## Caenorhabditis elegans ALG-1 INteracting protein (ain-2)

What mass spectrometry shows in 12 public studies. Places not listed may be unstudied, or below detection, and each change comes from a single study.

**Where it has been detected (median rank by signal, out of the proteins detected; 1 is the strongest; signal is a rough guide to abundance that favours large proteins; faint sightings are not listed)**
* whole animal [rank 1700 of 4300 (1 study)]
* embryo [rank 1200 of 1900 (1 study)]
* whole organism [rank 2100 of 4500 (5 studies, 1300 to 3600)]
* young adult [rank 2400 of 5200 (2 studies, 1400 to 3300)]
* whole body [rank 2600 of 5100 (3 studies, 2400 to 3400)]

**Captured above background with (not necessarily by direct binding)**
* UV-crosslinked vs non-crosslinked oligo(dT) capture, wild type, in oligo(dT) pull-downs from young adult wild-type Caenorhabditis elegans worms: 200x (n=2)
* UV-crosslinked vs non-crosslinked oligo(dT) capture, vhl-1(ok161) mutant, in oligo(dT) pull-downs from young adult vhl-1(ok161) mutant Caenorhabditis elegans worms: 60x (n=2)